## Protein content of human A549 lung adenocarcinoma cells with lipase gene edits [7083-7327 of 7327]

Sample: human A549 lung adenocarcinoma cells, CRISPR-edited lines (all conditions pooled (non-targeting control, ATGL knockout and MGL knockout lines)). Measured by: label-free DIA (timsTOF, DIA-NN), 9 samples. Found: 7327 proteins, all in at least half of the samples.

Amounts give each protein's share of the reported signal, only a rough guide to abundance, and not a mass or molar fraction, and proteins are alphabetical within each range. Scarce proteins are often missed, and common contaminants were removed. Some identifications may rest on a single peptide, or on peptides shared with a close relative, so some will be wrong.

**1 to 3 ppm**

- ABCD1
- ABCD4
- ACP6
- ALKBH7
- ALPK1
- ALS2CL
- AMOTL1
- APOBEC3F
- ARHGAP10
- ARHGEF5
- ASB3
- ATF6
- ATG14
- BACH1
- BCDIN3D
- BICRAL
- BLOC1S2
- BNIP3
- BTBD9
- C1D
- C1GALT1C1
- C1orf43
- CABIN1
- CABLES1
- CASP10
- CASTOR2
- CDKN2C
- CDT1
- CENPT
- CEP89
- CNIH4
- CNMD
- CNST
- COL4A1
- COP1
- CSF1
- CWF19L2
- CXCL5
- CYTH1
- DAXX
- DDIT4
- DEPDC7
- DHRS13
- DIPK1A
- DNMT3A
- DOLPP1
- DUS4L
- DUSP11
- DYNC2I1
- EBAG9
- ENTR1
- EPG5
- ERCC8
- ERO1B
- ESRRA
- EVL
- FAIM
- FAM234B
- FAM241A
- FCHSD2
- FGFBP3
- FHL3
- FOSL1
- FOXA1
- GLRX2
- GUF1
- GXYLT1
- HACD1
- HAVCR1
- HELB
- HERC5
- HERPUD2
- HNF1A
- IFRD1
- INIP
- IPMK
- IQCB1
- IQCJ-SCHIP1/SCHIP1
- ITFG2
- ITPR1
- ITPRIPL2
- KIAA0930
- KIF7
- KLHL20
- KNL1
- LARP6
- LCOR
- LEPROT
- LRRC28
- LTBP2
- LZTS2
- MAN2B2
- MAZ
- MBD6
- MBIP
- MCUR1
- MED31
- MEX3C
- MFSD14B
- MICA
- MIDN
- MSL2
- MT-CO3
- MTFMT
- MTG2
- MTIF3
- NAAA
- NAT9
- NBDY
- NFE2L2
- NGEF
- NHLRC3
- NUDT11
- PABIR1
- PALB2
- PAQR9
- PCGF6
- PGGHG
- PGR
- PIEZO1
- PPDPF
- PPP1R11
- PPP1R12B
- PPP1R37
- PPP2R5B
- PRDM15
- PRSS55
- PRXL2C
- PTCD2
- PTPN14
- R3HCC1L
- RAB11FIP2
- RAB28
- RAB3A
- RAD51D
- RAPGEF2
- RARA
- RCAN3
- RCHY1
- RFXAP
- RILP
- RNF130
- RNF135
- RNF167
- RSBN1
- SCAI
- SERGEF
- SH3BGRL2
- SLC19A3
- SLC30A6
- SLC31A1
- SLC35F3
- SLC41A2
- SLC41A3
- SLC9A1
- SMIM19
- SMPD2
- SMUG1
- SNX21
- SOX12
- SOX13
- SP140/SP140L
- SPATA2
- SPINDOC
- SREBF2
- SSX2IP
- ST3GAL4
- STARD3
- SVBP
- TAB3
- TAF1
- TAPBPL
- TBX18
- TBX3
- TCEAL3
- TECPR1
- TENT4A
- THAP11
- TMEM102
- TMEM164
- TMEM175
- TNFAIP1
- TNFRSF10D
- TNFRSF1A
- TRIM59
- TRPC4AP
- TSPAN31
- TTC3
- TTYH3
- TUT1
- UBA52
- UBP1
- ULK1
- UMAD1
- VGLL4
- VPS8
- VSIR
- WNK2
- YY1AP1
- ZBTB25
- ZBTB33
- ZBTB7A
- ZCCHC7
- ZER1
- ZNF106
- ZNF316
- ZNF644
- ZNF865

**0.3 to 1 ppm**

- CARD10
- CCDC71
- CFAP97
- CGREF1
- CHFR
- CNTROB
- COQ2
- FBXW4
- FCHSD1
- FGFBP1
- FOXO1
- FOXO3
- GLMP
- ILRUN
- LRR1
- LTBR
- MAGI1
- MAP3K1
- MID2
- MMGT1
- MTHFR
- NBEAL1
- NFIX
- NR5A2
- NRIP1
- PANK1
- RGS20
- RPGR
- SAP30
- SAYSD1
- SDK2
- SH3BP5
- SLX4
- SYTL4
- VAMP4
- WDTC1

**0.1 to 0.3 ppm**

- SLX4IP